Cerebrospinal fluid proteome in human aneurysmal subarachnoid hemorrhage compared with normal pressure hydrocephalus (1 to 332 of 664)

Subarachnoid hemorrhage is bleeding into the space around the brain, usually from a ruptured aneurysm, which releases blood into the cerebrospinal fluid. Cerebrospinal fluid was taken from patients within 48 hours of the bleed and before the aneurysm was coiled or clipped, by lumbar puncture, lumbar drain or ventricular drain. Patients with normal pressure hydrocephalus served as the comparison group. The most abundant plasma proteins were removed on a 14-protein immunoaffinity column before the samples were TMT-labelled and measured.

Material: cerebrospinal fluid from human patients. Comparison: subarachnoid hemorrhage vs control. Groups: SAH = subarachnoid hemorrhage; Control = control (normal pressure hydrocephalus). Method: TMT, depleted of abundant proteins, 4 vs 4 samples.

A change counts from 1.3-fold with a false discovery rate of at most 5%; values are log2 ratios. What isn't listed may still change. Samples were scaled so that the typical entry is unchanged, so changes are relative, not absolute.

Of 1412 proteins compared, 386 were higher and 278 lower in “SAH” than in “Control”.

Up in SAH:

| Symbol | Protein | Log2 ratio | Same direction in |
| --- | --- | --- | --- |
| CAVIN2 | Caveolae-associated protein 2 | +2.6 | 4/4 |
| VASP | Vasodilator-stimulated phosphoprotein | +2.4 | 4/4 |
| CLC | Galectin-10 | +2.3 | 4/4 |
| C4BPB | C4b-binding protein beta chain | +2.2 | 4/4 |
| S100P | Protein S100-P | +2.2 | 4/4 |
| APOC2 | Apolipoprotein C-II | +2.2 | 4/4 |
| APOF | Apolipoprotein F | +2.1 | 4/4 |
| FGG | Fibrinogen gamma chain | +2.0 | 4/4 |
| APOM | Apolipoprotein M | +2.0 | 4/4 |
| APOB | Apolipoprotein B-100 | +2.0 | 4/4 |
| APCS | Serum amyloid P-component | +1.9 | 4/4 |
| APOC3 | Apolipoprotein C-III | +1.9 | 4/4 |
| C4BPA | C4b-binding protein alpha chain | +1.9 | 4/4 |
| CAMP | Cathelicidin antimicrobial peptide | +1.9 | 4/4 |
| PPBP | Platelet basic protein | +1.9 | 4/4 |
| S100A8 | Protein S100-A8 | +1.9 | 4/4 |
| FGA | Fibrinogen alpha chain | +1.9 | 4/4 |
| TAGLN2 | Transgelin-2 | +1.8 | 4/4 |
| IL1RL1 | Interleukin-1 receptor-like 1 | +1.8 | 4/4 |
| S100A9 | Protein S100-A9 | +1.8 | 4/4 |
| INHBC | Inhibin beta C chain | +1.8 | 4/4 |
| RGS10 | Regulator of G-protein signaling 10 | +1.8 | 4/4 |
| OLFML2B | Olfactomedin-like protein 2B | +1.8 | 4/4 |
| PDLIM1 | PDZ and LIM domain protein 1 | +1.8 | 4/4 |
| APOC4 | Apolipoprotein C-IV | +1.7 | 4/4 |
| MPIG6B | Megakaryocyte and platelet inhibitory receptor G6b | +1.7 | 4/4 |
| TLN1 | Talin-1 | +1.7 | 4/4 |
| FGB | Fibrinogen beta chain | +1.7 | 4/4 |
| GP5 | Platelet glycoprotein V | +1.7 | 4/4 |
| MBL2 | Mannose-binding protein C | +1.7 | 4/4 |
| SERPINA10 | Protein Z-dependent protease inhibitor | +1.7 | 4/4 |
| RSU1 | Ras suppressor protein 1 | +1.7 | 4/4 |
| FKBP4 | Peptidyl-prolyl cis-trans isomerase FKBP4 | +1.7 | 4/4 |
| CAP1 | Adenylyl cyclase-associated protein 1 | +1.7 | 4/4 |
| TCN1 | Transcobalamin-1 | +1.7 | 4/4 |
| FCN3 | Ficolin-3 | +1.7 | 4/4 |
| COLEC11 | Collectin-11 | +1.6 | 4/4 |
| ITIH3 | Inter-alpha-trypsin inhibitor heavy chain H3 | +1.6 | 4/4 |
| MMP8 | Neutrophil collagenase | +1.6 | 4/4 |
| CPN2 | Carboxypeptidase N subunit 2 | +1.6 | 4/4 |
| CRP | C-reactive protein | +1.6 | 4/4 |
| C5 | Complement C5 | +1.6 | 4/4 |
| CA2 | Carbonic anhydrase 2 | +1.6 | 4/4 |
| MTPN | Myotrophin | +1.6 | 4/4 |
| TPM4 | Tropomyosin alpha-4 chain | +1.6 | 4/4 |
| CD5L | CD5 antigen-like | +1.6 | 4/4 |
| MAPK1 | Mitogen-activated protein kinase 1 | +1.6 | 4/4 |
| SH3BGRL2 | SH3 domain-binding glutamic acid-rich-like protein 2 | +1.6 | 4/4 |
| PZP | Pregnancy zone protein | +1.6 | 4/4 |
| APOC1 | Apolipoprotein C-I | +1.6 | 4/4 |
| PFN1 | Profilin-1 | +1.6 | 4/4 |
| MAPRE1 | Microtubule-associated protein RP/EB family member 1 | +1.5 | 4/4 |
| ITIH1 | Inter-alpha-trypsin inhibitor heavy chain H1 | +1.5 | 4/4 |
| ITIH2 | Inter-alpha-trypsin inhibitor heavy chain H2 | +1.5 | 4/4 |
| ALDOB | Fructose-bisphosphate aldolase B | +1.5 | 4/4 |
| S100A12 | Protein S100-A12 | +1.5 | 4/4 |
| GP1BA | Platelet glycoprotein Ib alpha chain | +1.5 | 4/4 |
| DSTN | Destrin | +1.5 | 4/4 |
| CAPN1 | Calpain-1 catalytic subunit | +1.5 | 4/4 |
| CFHR3 | Complement factor H-related protein 3 | +1.5 | 4/4 |
| SERPINE1 | Plasminogen activator inhibitor 1 | +1.5 | 4/4 |
| LY6G6F | Lymphocyte antigen 6 complex locus protein G6f | +1.5 | 4/4 |
| ACTG1 | Actin, cytoplasmic 2 | +1.5 | 4/4 |
| CNN2 | Calponin-2 | +1.5 | 4/4 |
| PRDX6 | Peroxiredoxin-6 | +1.4 | 4/4 |
| DPYSL2 | Dihydropyrimidinase-related protein 2 | +1.4 | 4/4 |
| PF4 | Platelet factor 4 | +1.4 | 4/4 |
| P0DOX3 | Immunoglobulin delta heavy chain | +1.4 | 4/4 |
| CPN1 | Carboxypeptidase N catalytic chain | +1.4 | 4/4 |
| F13B | Coagulation factor XIII B chain | +1.4 | 4/4 |
| CFL1 | Cofilin-1 | +1.4 | 4/4 |
| PSMA2 | Proteasome subunit alpha type-2 | +1.4 | 4/4 |
| MANF | Mesencephalic astrocyte-derived neurotrophic factor | +1.4 | 4/4 |
| SERPINA11 | Serpin A11 | +1.4 | 4/4 |
| THBS1 | Thrombospondin-1 | +1.4 | 4/4 |
| COLEC10 | Collectin-10 | +1.4 | 4/4 |
| ADIPOQ | Adiponectin | +1.4 | 4/4 |
| PGD | 6-phosphogluconate dehydrogenase, decarboxylating | +1.4 | 4/4 |
| PROZ | Vitamin K-dependent protein Z | +1.4 | 4/4 |
| PTX3 | Pentraxin-related protein PTX3 | +1.4 | 4/4 |
| IGHV5-51 | Immunoglobulin heavy variable 5-51 | +1.4 | 4/4 |
| MASP2 | Mannan-binding lectin serine protease 2 | +1.4 | 4/4 |
| PARVB | Beta-parvin | +1.4 | 4/4 |
| BCHE | Cholinesterase | +1.4 | 4/4 |
| RAB11B | Ras-related protein Rab-11B | +1.3 | 4/4 |
| MYL6 | Myosin light polypeptide 6 | +1.3 | 4/4 |
| PNP | Purine nucleoside phosphorylase | +1.3 | 4/4 |
| CORO1A | Coronin-1A | +1.3 | 4/4 |
| C8B | Complement component C8 beta chain | +1.3 | 4/4 |
| FBXO2 | F-box only protein 2 | +1.3 | 4/4 |
| ARHGDIB | Rho GDP-dissociation inhibitor 2 | +1.3 | 4/4 |
| CST4 | Cystatin-S | +1.3 | 4/4 |
| SPP2 | Secreted phosphoprotein 24 | +1.3 | 4/4 |
| CA1 | Carbonic anhydrase 1 | +1.3 | 4/4 |
| AHSP | Alpha-hemoglobin-stabilizing protein | +1.3 | 4/4 |
| ADAMTS13 | A disintegrin and metalloproteinase with thrombospondin motifs 13 | +1.3 | 4/4 |
| CKB | Creatine kinase B-type | +1.3 | 4/4 |
| TREML1 | Trem-like transcript 1 protein | +1.3 | 4/4 |
| UBE2N | Ubiquitin-conjugating enzyme E2 N | +1.3 | 4/4 |
| S100A4 | Protein S100-A4 | +1.3 | 4/4 |
| IGFBP3 | Insulin-like growth factor-binding protein 3 | +1.3 | 4/4 |
| FLNA | Filamin-A | +1.3 | 4/4 |
| ACTN1 | Alpha-actinin-1 | +1.3 | 4/4 |
| NME1 | Nucleoside diphosphate kinase A | +1.3 | 4/4 |
| C8A | Complement component C8 alpha chain | +1.3 | 4/4 |
| SAA4 | Serum amyloid A-4 protein | +1.3 | 4/4 |
| LGALSL | Galectin-related protein | +1.3 | 4/4 |
| MAPRE2 | Microtubule-associated protein RP/EB family member 2 | +1.2 | 4/4 |
| TMOD3 | Tropomodulin-3 | +1.2 | 4/4 |
| TKT | Transketolase | +1.2 | 4/4 |
| C6 | Complement component C6 | +1.2 | 4/4 |
| ITIH4 | Inter-alpha-trypsin inhibitor heavy chain H4 | +1.2 | 4/4 |
| ARHGDIA | Rho GDP-dissociation inhibitor 1 | +1.2 | 4/4 |
| BLVRB | Flavin reductase (NADPH) | +1.2 | 4/4 |
| AK1 | Adenylate kinase isoenzyme 1 | +1.2 | 4/4 |
| MMP3 | Stromelysin-1 | +1.2 | 4/4 |
| F7 | Coagulation factor VII | +1.2 | 4/4 |
| CALD1 | Caldesmon | +1.2 | 4/4 |
| GFUS | GDP-L-fucose synthase | +1.2 | 4/4 |
| PAFAH1B1 | Platelet-activating factor acetylhydrolase IB subunit beta | +1.2 | 4/4 |
| GPLD1 | Phosphatidylinositol-glycan-specific phospholipase D | +1.2 | 4/4 |
| HNRNPA2B1 | Heterogeneous nuclear ribonucleoproteins A2/B1 | +1.2 | 4/4 |
| GLUL | Glutamine synthetase | +1.2 | 4/4 |
| HNRNPK | Heterogeneous nuclear ribonucleoprotein K | +1.2 | 4/4 |
| PSMA6 | Proteasome subunit alpha type-6 | +1.2 | 4/4 |
| DBH | Dopamine beta-hydroxylase | +1.2 | 4/4 |
| SERPIND1 | Heparin cofactor 2 | +1.2 | 4/4 |
| MPO | Myeloperoxidase | +1.2 | 4/4 |
| PLA2G7 | Platelet-activating factor acetylhydrolase | +1.2 | 4/4 |
| ACTB | Actin, cytoplasmic 1 | +1.2 | 4/4 |
| ARPC4 | Actin-related protein 2/3 complex subunit 4 | +1.2 | 4/4 |
| TWF2 | Twinfilin-2 | +1.2 | 4/4 |
| LMNB1 | Lamin-B1 | +1.1 | 4/4 |
| ANK1 | Ankyrin-1 | +1.1 | 4/4 |
| IGFALS | Insulin-like growth factor-binding protein complex acid labile subunit | +1.1 | 4/4 |
| CFHR5 | Complement factor H-related protein 5 | +1.1 | 4/4 |
| LHPP | Phospholysine phosphohistidine inorganic pyrophosphate phosphatase | +1.1 | 4/4 |
| ARPC2 | Actin-related protein 2/3 complex subunit 2 | +1.1 | 4/4 |
| LZIC | Protein LZIC | +1.1 | 4/4 |
| HEBP1 | Heme-binding protein 1 | +1.1 | 4/4 |
| TUBB4A | Tubulin beta-4A chain | +1.1 | 4/4 |
| YWHAE | 14-3-3 protein epsilon | +1.1 | 4/4 |
| FGL1 | Fibrinogen-like protein 1 | +1.1 | 4/4 |
| CFH | Complement factor H | +1.1 | 4/4 |
| KNG1 | Kininogen-1 | +1.1 | 4/4 |
| PCYOX1 | Prenylcysteine oxidase 1 | +1.1 | 4/4 |
| KLKB1 | Plasma kallikrein | +1.1 | 4/4 |
| PSMB5 | Proteasome subunit beta type-5 | +1.1 | 4/4 |
| CTSG | Cathepsin G | +1.1 | 4/4 |
| CSRP1 | Cysteine and glycine-rich protein 1 | +1.1 | 4/4 |
| CAB39 | Calcium-binding protein 39 | +1.1 | 4/4 |
| ENO1 | Alpha-enolase | +1.1 | 4/4 |
| MAP1B | Microtubule-associated protein 1B | +1.1 | 4/4 |
| PON1 | Serum paraoxonase/arylesterase 1 | +1.1 | 4/4 |
| MMRN1 | Multimerin-1 | +1.1 | 4/4 |
| PTPA | Serine/threonine-protein phosphatase 2A activator | +1.1 | 4/4 |
| EEF1G | Elongation factor 1-gamma | +1.1 | 4/4 |
| CFP | Properdin | +1.1 | 4/4 |
| H3C1 | Histone H3.1 | +1.1 | 4/4 |
| FHL1 | Four and a half LIM domains protein 1 | +1.1 | 4/4 |
| UBE2V1 | Ubiquitin-conjugating enzyme E2 variant 1 | +1.1 | 4/4 |
| C3 | Complement C3 | +1.1 | 4/4 |
| AMBP | Protein AMBP | +1.1 | 4/4 |
| SPTAN1 | Spectrin alpha chain, non-erythrocytic 1 | +1.1 | 4/4 |
| PSMA1 | Proteasome subunit alpha type-1 | +1.1 | 4/4 |
| ALDH9A1 | 4-trimethylaminobutyraldehyde dehydrogenase | +1.1 | 4/4 |

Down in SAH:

| Symbol | Name | Log2 ratio | Same direction in |
| --- | --- | --- | --- |
| SST | Somatostatin | -2.2 | 4/4 |
| STC2 | Stanniocalcin-2 | -2.2 | 4/4 |
| DIPK1C | Divergent protein kinase domain 1C | -2.2 | 4/4 |
| FRRS1L | DOMON domain-containing protein FRRS1L | -1.9 | 4/4 |
| RNASE6 | Ribonuclease K6 | -1.9 | 4/4 |
| CD99 | CD99 antigen | -1.8 | 4/4 |
| LY6H | Lymphocyte antigen 6H | -1.7 | 4/4 |
| SCRG1 | Scrapie-responsive protein 1 | -1.6 | 4/4 |
| NRN1 | Neuritin | -1.6 | 4/4 |
| GPR37 | Prosaposin receptor GPR37 | -1.5 | 4/4 |
| LYNX1 | Ly-6/neurotoxin-like protein 1 | -1.5 | 4/4 |
| NEFH | Neurofilament heavy polypeptide | -1.4 | 4/4 |
| SHISA6 | Protein shisa-6 | -1.4 | 4/4 |
| DGCR2 | Integral membrane protein DGCR2/IDD | -1.4 | 4/4 |
| MFAP4 | Microfibril-associated glycoprotein 4 | -1.4 | 4/4 |
| SMOC1 | SPARC-related modular calcium-binding protein 1 | -1.3 | 4/4 |
| CAMK2B | Calcium/calmodulin-dependent protein kinase type II subunit beta | -1.3 | 4/4 |
| ROBO2 | Roundabout homolog 2 | -1.3 | 4/4 |
| ERBB4 | Receptor tyrosine-protein kinase erbB-4 | -1.3 | 4/4 |
| TNFRSF1A | Tumor necrosis factor receptor superfamily member 1A | -1.3 | 4/4 |
| PTGDS | Prostaglandin-H2 D-isomerase | -1.3 | 4/4 |
| SCG3 | Secretogranin-3 | -1.3 | 4/4 |
| PRSS23 | Serine protease 23 | -1.2 | 4/4 |
| IL18BP | Interleukin-18-binding protein | -1.2 | 4/4 |
| PRRG1 | Transmembrane gamma-carboxyglutamic acid protein 1 | -1.2 | 4/4 |
| TYRO3 | Tyrosine-protein kinase receptor TYRO3 | -1.2 | 4/4 |
| NECTIN2 | Nectin-2 | -1.2 | 4/4 |
| VSTM2A | V-set and transmembrane domain-containing protein 2A | -1.2 | 4/4 |
| CD59 | CD59 glycoprotein | -1.2 | 4/4 |
| B2M | Beta-2-microglobulin | -1.2 | 4/4 |
| ADAMTSL3 | ADAMTS-like protein 3 | -1.2 | 4/4 |
| SPOCK2 | Testican-2 | -1.2 | 4/4 |
| CHGA | Chromogranin-A | -1.2 | 4/4 |
| CADM2 | Cell adhesion molecule 2 | -1.2 | 4/4 |
| NBL1 | Neuroblastoma suppressor of tumorigenicity 1 | -1.2 | 4/4 |
| EDN3 | Endothelin-3 | -1.1 | 4/4 |
| MEGF10 | Multiple epidermal growth factor-like domains protein 10 | -1.1 | 4/4 |
| GASK1B | Golgi-associated kinase 1B | -1.1 | 4/4 |
| TMEFF1 | Tomoregulin-1 | -1.1 | 4/4 |
| CD55 | Complement decay-accelerating factor | -1.1 | 4/4 |
| CXADR | Coxsackievirus and adenovirus receptor | -1.1 | 4/4 |
| TNFRSF21 | Tumor necrosis factor receptor superfamily member 21 | -1.1 | 4/4 |
| GNAS | Neuroendocrine secretory protein 55 | -1.1 | 4/4 |
| SIGLEC14 | Sialic acid-binding Ig-like lectin 14 | -1.1 | 4/4 |
| AMY2B | Alpha-amylase 2B | -1.1 | 4/4 |
| COL3A1 | Collagen alpha-1(III) chain | -1.1 | 4/4 |
| CTHRC1 | Collagen triple helix repeat-containing protein 1 | -1.1 | 4/4 |
| TGOLN2 | Trans-Golgi network integral membrane protein 2 | -1.0 | 4/4 |
| CHGB | Secretogranin-1 | -1.0 | 4/4 |
| RGMB | Repulsive guidance molecule B | -1.0 | 4/4 |
| CDH4 | Cadherin-4 | -1.0 | 4/4 |
| ATP6AP1 | V-type proton ATPase subunit S1 | -1.0 | 4/4 |
| BASP1 | Brain acid soluble protein 1 | -1.0 | 4/4 |
| GFRA2 | GDNF family receptor alpha-2 | -1.0 | 4/4 |
| SORCS3 | VPS10 domain-containing receptor SorCS3 | -1.0 | 4/4 |
| PIK3IP1 | Phosphoinositide-3-kinase-interacting protein 1 | -1.0 | 4/4 |
| CADM1 | Cell adhesion molecule 1 | -1.0 | 4/4 |
| MEGF9 | Multiple epidermal growth factor-like domains protein 9 | -1.0 | 4/4 |
| NLGN1 | Neuroligin-1 | -1.0 | 4/4 |
| MFGE8 | Lactadherin | -1.0 | 4/4 |
| NCAM2 | Neural cell adhesion molecule 2 | -1.0 | 4/4 |
| BDNF | Neurotrophic factor BDNF precursor form | -1.0 | 4/4 |
| NPC2 | NPC intracellular cholesterol transporter 2 | -1.0 | 4/4 |
| EPHA10 | Ephrin type-A receptor 10 | -1.0 | 4/4 |
| LAMP5 | Lysosome-associated membrane glycoprotein 5 | -1.0 | 4/4 |
| NCAM1 | Neural cell adhesion molecule 1 | -1.0 | 4/4 |
| GPNMB | Transmembrane glycoprotein NMB | -1.0 | 4/4 |
| ESAM | Endothelial cell-selective adhesion molecule | -1.0 | 4/4 |
| LAMP2 | Lysosome-associated membrane glycoprotein 2 | -1.0 | 4/4 |
| C16orf89 | UPF0764 protein C16orf89 | -0.9 | 4/4 |
| EPHA4 | Ephrin type-A receptor 4 | -0.9 | 4/4 |
| ASPH | Aspartyl/asparaginyl beta-hydroxylase | -0.9 | 4/4 |
| SUSD5 | Sushi domain-containing protein 5 | -0.9 | 4/4 |
| NRCAM | Neuronal cell adhesion molecule | -0.9 | 4/4 |
| NTM | Neurotrimin | -0.9 | 4/4 |
| GALNT2 | Polypeptide N-acetylgalactosaminyltransferase 2 | -0.9 | 4/4 |
| PPIC | Peptidyl-prolyl cis-trans isomerase C | -0.9 | 4/4 |
| EFNA5 | Ephrin-A5 | -0.9 | 4/4 |
| ERBB3 | Receptor tyrosine-protein kinase erbB-3 | -0.9 | 4/4 |
| NPPC | C-type natriuretic peptide | -0.9 | 4/4 |
| CHRD | Chordin | -0.9 | 4/4 |
| CADM3 | Cell adhesion molecule 3 | -0.9 | 4/4 |
| ADAM23 | Disintegrin and metalloproteinase domain-containing protein 23 | -0.9 | 4/4 |
| PCOLCE | Procollagen C-endopeptidase enhancer 1 | -0.9 | 4/4 |
| MGAT5 | Alpha-1,6-mannosylglycoprotein 6-beta-N-acetylglucosaminyltransferase A | -0.9 | 4/4 |
| EFCAB14 | EF-hand calcium-binding domain-containing protein 14 | -0.9 | 4/4 |
| COLEC12 | Collectin-12 | -0.9 | 4/4 |
| HS6ST3 | Heparan-sulfate 6-O-sulfotransferase 3 | -0.9 | 4/4 |
| ARMH4 | Armadillo-like helical domain-containing protein 4 | -0.9 | 4/4 |
| FBLN2 | Fibulin-2 | -0.9 | 4/4 |
| GM2A | Ganglioside GM2 activator | -0.9 | 4/4 |
| OMD | Osteomodulin | -0.9 | 4/4 |
| TCN2 | Transcobalamin-2 | -0.9 | 4/4 |
| CANT1 | Soluble calcium-activated nucleotidase 1 | -0.9 | 4/4 |
| ADAM11 | Disintegrin and metalloproteinase domain-containing protein 11 | -0.9 | 4/4 |
| PILRA | Paired immunoglobulin-like type 2 receptor alpha | -0.9 | 4/4 |
| CALR | Calreticulin | -0.9 | 4/4 |
| PVALB | Parvalbumin alpha | -0.9 | 4/4 |
| TAFA5 | Chemokine-like protein TAFA-5 | -0.9 | 4/4 |
| FGFR2 | Fibroblast growth factor receptor 2 | -0.9 | 4/4 |
| COL5A1 | Collagen alpha-1(V) chain | -0.9 | 4/4 |
| AMPH | Amphiphysin | -0.9 | 4/4 |
| LSAMP | Limbic system-associated membrane protein | -0.9 | 4/4 |
| ART3 | Ecto-ADP-ribosyltransferase 3 | -0.9 | 4/4 |
| SCUBE2 | Signal peptide, CUB and EGF-like domain-containing protein 2 | -0.9 | 4/4 |
| NPDC1 | Neural proliferation differentiation and control protein 1 | -0.9 | 4/4 |
| DSC2 | Desmocollin-2 | -0.9 | 4/4 |
| SCUBE1 | Signal peptide, CUB and EGF-like domain-containing protein 1 | -0.9 | 4/4 |
| GPC1 | Glypican-1 | -0.9 | 4/4 |
| PTPRZ1 | Receptor-type tyrosine-protein phosphatase zeta | -0.9 | 4/4 |
| APLP1 | Amyloid beta precursor like protein 1 | -0.9 | 4/4 |
| OLFML2A | Olfactomedin-like protein 2A | -0.9 | 4/4 |
| EPHA5 | Ephrin type-A receptor 5 | -0.9 | 4/4 |
| CD99L2 | CD99 antigen-like protein 2 | -0.9 | 4/4 |
| CST3 | Cystatin-C | -0.9 | 4/4 |
| CHL1 | Neural cell adhesion molecule L1-like protein | -0.8 | 4/4 |
| LAIR1 | Leukocyte-associated immunoglobulin-like receptor 1 | -0.8 | 4/4 |
| VWA1 | von Willebrand factor A domain-containing protein 1 | -0.8 | 4/4 |
| SOD2 | Superoxide dismutase [Mn], mitochondrial | -0.8 | 4/4 |
| PCSK1N | ProSAAS | -0.8 | 4/4 |
| PPIB | Peptidyl-prolyl cis-trans isomerase B | -0.8 | 4/4 |
| SEZ6 | Seizure protein 6 homolog | -0.8 | 4/4 |
| ALCAM | CD166 antigen | -0.8 | 4/4 |
| CTSS | Cathepsin S | -0.8 | 4/4 |
| LTBP2 | Latent-transforming growth factor beta-binding protein 2 | -0.8 | 4/4 |
| SEZ6L | Seizure 6-like protein | -0.8 | 4/4 |
| CDH2 | Cadherin-2 | -0.8 | 4/4 |
| COL5A2 | Collagen alpha-2(V) chain | -0.8 | 4/4 |
| HTRA1 | Serine protease HTRA1 | -0.8 | 4/4 |
| CNTN1 | Contactin-1 | -0.8 | 4/4 |
| EFNB1 | Ephrin-B1 | -0.8 | 4/4 |
| SEMA6D | Semaphorin-6D | -0.8 | 4/4 |
| CLSTN1 | Calsyntenin-1 | -0.8 | 4/4 |
| LAMA5 | Laminin subunit alpha-5 | -0.8 | 4/4 |
| LMAN1 | Protein ERGIC-53 | -0.8 | 4/4 |
| OGN | Mimecan | -0.8 | 4/4 |
| FOLR2 | Folate receptor beta | -0.8 | 4/4 |
| TWSG1 | Twisted gastrulation protein homolog 1 | -0.8 | 4/4 |
| PRNP | Major prion protein | -0.8 | 4/4 |
| VSIG4 | V-set and immunoglobulin domain-containing protein 4 | -0.8 | 4/4 |
| SDF4 | 45 kDa calcium-binding protein | -0.8 | 4/4 |
| BPNT2 | Golgi-resident adenosine 3',5'-bisphosphate 3'-phosphatase | -0.8 | 4/4 |
| SPARCL1 | SPARC-like protein 1 | -0.8 | 4/4 |
| MOG | Myelin-oligodendrocyte glycoprotein | -0.8 | 4/4 |
| NFASC | Neurofascin | -0.8 | 4/4 |
| SLITRK5 | SLIT and NTRK-like protein 5 | -0.8 | 4/4 |
| GLDN | Gliomedin | -0.8 | 4/4 |
| KLK6 | Kallikrein-6 | -0.8 | 4/4 |
| COL6A1 | Collagen alpha-1(VI) chain | -0.8 | 4/4 |
| SLC39A10 | Zinc transporter ZIP10 | -0.8 | 4/4 |
| SIL1 | Nucleotide exchange factor SIL1 | -0.8 | 4/4 |
| MANSC1 | MANSC domain-containing protein 1 | -0.8 | 4/4 |
| RNASE1 | Ribonuclease pancreatic | -0.8 | 4/4 |
| FUCA2 | Plasma alpha-L-fucosidase | -0.8 | 4/4 |
| CCER2 | Coiled-coil domain-containing glutamate-rich protein 2 | -0.7 | 4/4 |
| SPOCK1 | Testican-1 | -0.7 | 4/4 |
| BTN2A1 | Butyrophilin subfamily 2 member A1 | -0.7 | 4/4 |
| COL11A1 | Collagen alpha-1(XI) chain | -0.7 | 4/4 |
| FGFR1 | Fibroblast growth factor receptor 1 | -0.7 | 4/4 |
| PSAP | Prosaposin | -0.7 | 4/4 |
| WFDC1 | WAP four-disulfide core domain protein 1 | -0.7 | 4/4 |
| NCSTN | Nicastrin | -0.7 | 4/4 |
| SMPDL3A | Cyclic GMP-AMP phosphodiesterase SMPDL3A | -0.7 | 4/4 |
| ADAMTS4 | A disintegrin and metalloproteinase with thrombospondin motifs 4 | -0.7 | 4/4 |
| MIA3 | Transport and Golgi organization protein 1 homolog | -0.7 | 4/4 |
| ITIH5 | Inter-alpha-trypsin inhibitor heavy chain H5 | -0.7 | 4/4 |

The proteins higher after hemorrhage are mostly plasma and blood-cell proteins, including the three fibrinogen chains, several apolipoproteins, C4b-binding protein, platelet basic protein, talin-1 and S100A8/A9, which fits blood entering the fluid. Brain-derived proteins such as somatostatin, neuritin, prostaglandin D synthase, secretogranin-3 and neurofilament heavy chain are lower, which may partly reflect dilution by blood. The comparison group is patients with hydrocephalus rather than healthy people, and fluid drawn from the ventricles differs in composition from lumbar fluid.